**Macaca fascicularis Guanine nucleotide-binding protein G(s) subunit alpha (GNAS)**

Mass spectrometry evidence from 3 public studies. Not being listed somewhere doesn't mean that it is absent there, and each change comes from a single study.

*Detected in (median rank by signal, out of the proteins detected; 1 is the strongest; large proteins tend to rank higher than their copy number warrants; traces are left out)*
- spinal cord  rank 420 of 5200 (1 study)
- cerebral cortex  rank 430 of 5300 (1 study)
- liver  rank 2000 of 4300 (1 study)

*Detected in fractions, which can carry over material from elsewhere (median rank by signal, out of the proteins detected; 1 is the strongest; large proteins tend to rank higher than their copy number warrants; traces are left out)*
- cerebral cortex, synaptosomes  rank 870 of 7900 (1 study)